# Felis catus Small glutamine-rich tetratricopeptide repeat-containing protein alpha (SGTA)

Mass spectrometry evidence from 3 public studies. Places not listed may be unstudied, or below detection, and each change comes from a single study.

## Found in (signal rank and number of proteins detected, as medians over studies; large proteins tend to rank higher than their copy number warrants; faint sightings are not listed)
- skeletal muscle: rank 830 of 2100 (1 study)
- renal cortex: rank 1100 of 2600 (1 study)
- renal medulla: rank 1200 of 2400 (1 study)
- oocytes: rank 1700 of 3200 (1 study)